# Drosophila melanogaster mys – Integrin beta-PS

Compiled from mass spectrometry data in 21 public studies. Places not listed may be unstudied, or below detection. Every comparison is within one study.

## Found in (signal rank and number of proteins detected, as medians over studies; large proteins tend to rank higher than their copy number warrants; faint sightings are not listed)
- male accessory gland — #59 of 1500 (1 study)
- midgut — #170 of 1900 (2 studies, 150 to 190)
- female reproductive tract — #280 of 1700 (1 study)
- whole body — #630 of 4900 (2 studies, 370 to 880)
- prepupa — #1200 of 6900 (1 study)
- head — #1200 of 5300 (3 studies, 1100 to 1900)
- flight muscle — #1000 of 2200 (1 study)
- larva — #1700 of 5100 (2 studies, 1300 to 2100)
- embryo — #1000 of 1600 (1 study)
- testis — #2300 of 5700 (1 study)
- S2R+ cells — #2800 of 4300 (1 study)

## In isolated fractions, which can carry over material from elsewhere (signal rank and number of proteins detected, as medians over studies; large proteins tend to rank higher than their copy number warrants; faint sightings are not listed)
- S2 cells, lipid droplets — #270 of 4100 (1 study)
- Kc167 cells, nucleus — #780 of 3600 (1 study)

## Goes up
- Drosophila S2R+ cells; Fl(2)d knockdown vs lacZ control knockdown: 2.3-fold (n=4)
- Drosophila S2R+ cells; Virilizer knockdown vs lacZ control knockdown: 2.2-fold (n=4)

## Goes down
- dissected guts of adult female Drosophila melanogaster; P. entomophila infection (16 h) vs uninfected: 1.5-fold (n=5)
- whole Drosophila melanogaster flies; Acetobacter recolonization vs germ-free: 2.5-fold (n=3)

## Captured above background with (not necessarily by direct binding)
- NeutrAvidin pull-downs of biotinylated proteins from fat body of Drosophila melanogaster larvae 0 h after wing imaginal disc ablation; Golgi Mgat2-TurboID vs cytosolic V5-TurboID labeling: 5.2-fold (n=3)
- NeutrAvidin pull-downs of biotinylated proteins from fat body of Drosophila melanogaster larvae 0 h after wing imaginal disc ablation; ER BirA*G3-ER vs cytosolic V5-TurboID labeling: 2.3-fold (n=3)
- NeutrAvidin pull-downs of biotinylated proteins from fat body of Drosophila melanogaster larvae 0 h after wing imaginal disc ablation; Golgi Mgat2-TurboID vs lacZ without TurboID: quantified only in Golgi Mgat2-TurboID (n=3)
- NeutrAvidin pull-downs of biotinylated proteins from fat body of non-ablated Drosophila melanogaster larvae, sampled at the 0 h time point; Golgi Mgat2-TurboID vs lacZ without TurboID: quantified only in Golgi Mgat2-TurboID (n=3); this study has 2 more such comparisons
- streptavidin pull-downs of biotinylated proteins from flies with pan-neuronal expression of TurboID-Rab2; active TurboID-Rab2 Q65L vs inactive TurboID-Rab2 S20N: 2.3-fold (n=4)
- streptavidin pull-downs of biotinylated proteins from Drosophila S2 cells; dSTING-MiniTurbo pull-down vs EGFP control: 12-fold (n=6)

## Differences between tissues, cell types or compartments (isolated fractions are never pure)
- Drosophila melanogaster; jump muscle vs flight muscle: 1.4-fold higher (n=2)